Cytochrome c lysine N-methyltransferase 1 (CTM1) in Saccharomyces cerevisiae

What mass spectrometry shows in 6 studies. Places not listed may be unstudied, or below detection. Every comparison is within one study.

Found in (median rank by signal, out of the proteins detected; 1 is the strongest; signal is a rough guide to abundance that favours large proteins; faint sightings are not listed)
- cultured cells; #2800 of 4400 (4 studies, 190 to 3200)

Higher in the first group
- desiccated and rehydrated soluble fraction vs total lysate [clarified lysate of Saccharomyces cerevisiae BY4742 cells from log-phase culture]: 1.5-fold (n=3)
- oleate vs glucose as carbon source [whole cells of Saccharomyces cerevisiae strain BY4741]: 2.3-fold (n=4)

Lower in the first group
- nitrogen limitation (C/N 30) vs carbon limitation [Saccharomyces cerevisiae chemostat cultures at dilution rate 0.2 per hour]: 1.5-fold (n=2)
- nitrogen limitation (C/N 50) vs carbon limitation [Saccharomyces cerevisiae chemostat cultures at dilution rate 0.2 per hour]: 1.7-fold (n=2)